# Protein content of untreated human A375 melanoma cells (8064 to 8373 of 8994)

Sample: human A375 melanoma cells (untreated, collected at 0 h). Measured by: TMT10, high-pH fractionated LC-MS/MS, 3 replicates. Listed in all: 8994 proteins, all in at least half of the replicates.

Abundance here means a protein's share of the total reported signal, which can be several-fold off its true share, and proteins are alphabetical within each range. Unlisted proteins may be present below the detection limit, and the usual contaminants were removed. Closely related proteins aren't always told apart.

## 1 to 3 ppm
ABHD17A; ABHD5; ACP5; ADAT3; ADIPOR2; AKIRIN1; AKTIP; ALPP; ANAPC11; AP3B2; APBB1; AREL1; ARG1; ARHGAP45; ARL15; ARL4C; ATG10; ATG4A; ATP2B2.
B3GNTL1; B4GALT3; BBS2; BCDIN3D; BCORL1; BMP1; BNC2; BTG1; C15orf61; C19orf12; C4A/C4B; C6orf47; CA8; CABLES2; CADPS2; CAMKMT; CARD10; CARD8; CCDC167.
CCNE1; CCNF; CD99; CDC42SE2; CDCA7; CDS1; CENATAC; CENPW; CEP20; CEP89; CERS1; CGREF1; CHKB; CHN1; CHST12; CLK4; COA4; COMTD1; COX8A.
CPE; CRLF1; CTDSPL; CYP2S1; CYP4F11; DBF4; DEGS1; DENND11; DGKQ; DPF1; DTX3; DUSP6; DXO; DYNLT2B; E2F5; E4F1; EFEMP1; EHF; EID1.
ELOVL6; ERCC8; ERVMER34-1; F13A1; FAM199X; FAM241A; FAM50B; FAM98C; FBN1; FBXL14; FEZ2; FHIP2B; FN3K; FOXD3; FRRS1; FRS2/FRS3; FYN; GALNT12; GALNT3.
GAS2L1; GAS6; GFOD2; GINM1; GLI2; GLMP; GPANK1; GPATCH3; GRB7; GYPC; H7C0S8 (Argininosuccinate lyase); HFE; HIVEP1; HMBOX1; HSF2; HTD2; IDS; IER3; IFIH1.
IFNGR1; IMMP2L; IQCB1; IRF6; IRF9; ISL1/ISL2; ITGA9; ITGB3BP; ITPRIPL1; JAK2; JCAD; JRKL; KBTBD11; KBTBD8; KCTD21; KDM4D; KDM6B; KHK; KLK6.
KPTN; LAMC2; LSM10; LYSMD3; M1AP; MAP3K11; MARK1; MARVELD2; MAST2; MBTD1; MBTPS2; MCEE; MCF2L; MCOLN1; MDM2; MEIS3P1/MEIS2/MEIS3; MEST; METTL8; MICAL2.
MICB; MIER2; MISP3; MLF1; MLLT11; MLLT3; MMAA; MPHOSPH9; MRNIP; MRPS14; MSANTD4; MTFP1; MYL9; NAA11; NAPB; NAT9; NEK2; NFE2L1; NFKBIL1.
NOTCH3; NPHP3; NPHP4; NUDT18; NXPH4; NXT1; OSCP1; PACS2; PBX3; PCDHB5; PDE8A; PHC1; PIGH; PIK3AP1; PIK3C2B; PLCD1; PLCH1; PLEKHA6; PLEKHA7.
PLEKHG2; PLEKHM1; PLSCR3; POLD4; PPM1H; PPP2R5B; PPP4R3C; PSRC1; PUSL1; PWWP3A; RAB3IP; RAD51B; RAD54L; RALGAPA2; RARA; RBM41; RCAN3; RCOR2; RESF1.
REX1BD; RFFL; RFXAP; RGL3; RGPD3; RGS3; RIN3; RIPK4; RNF111; RNF7; RUNX3; S1PR2; SC5D; SCD5; SFR1; SFXN5; SGO1; SH2D3A; SIMC1.
SLC10A7; SLC25A14; SLC25A42; SLC27A3; SLC35C2; SLC35F2; SLC35F6; SLC49A4; SLC6A9; SLC9A8; SMPD2; SNX10; SNX25; SORCS1; SP4; SPA17; SPRTN; SRR; SRRD.
ST3GAL1; STEAP2; STK17B; STRIP2; TADA2A; TAF1D; TBC1D12; TBRG1; TCEAL3/TCEAL6/TCEAL5; TCTN1; TCTN2; TDRD15; TEAD3; TEDC2; THBS3; THBS4; TM2D3; TMCO4; TMEM102.
TMEM161B; TMEM17; TMEM248; TMLHE; TNFRSF21; TNIP2; TOB2; TOMM40L; TPST1; TRAPPC6A; TRIM35; TRMO; TROAP; TRPM7; TSPAN9; TUBD1; TULP4; UBE2Q2; VAMP2.
VSIG10; WDR20; WWOX; ZBTB41; ZBTB45; ZC3H10; ZC3H12C; ZEB2; ZFAND2B; ZFAT; ZNF195; ZNF235; ZNF264; ZNF3; ZNF408; ZNF410; ZNF414; ZNF496; ZNF562.
ZNF597; ZNF625/ZNF124; ZNF646; ZNF692; ZNF696; ZSWIM1.